== Desiccation-like protein (At3g62730), Arabidopsis thaliana ==

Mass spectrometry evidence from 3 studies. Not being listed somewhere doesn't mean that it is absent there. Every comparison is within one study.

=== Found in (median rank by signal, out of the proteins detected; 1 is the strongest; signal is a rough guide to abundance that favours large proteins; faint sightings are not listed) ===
  dry seed; #300 of 2800 (1 study)

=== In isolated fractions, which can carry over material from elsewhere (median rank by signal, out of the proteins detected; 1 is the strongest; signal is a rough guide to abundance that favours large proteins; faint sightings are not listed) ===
  root, plasma membrane; #1300 of 4800 (1 study)

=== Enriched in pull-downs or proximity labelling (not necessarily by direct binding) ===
  GFP-AGO1 pull-down vs Col-0 (no GFP) control pull-down, both after 1 h at 37°C — anti-GFP pull-downs from Arabidopsis thaliana seedlings — quantified only in GFP-AGO1 bait (n=4)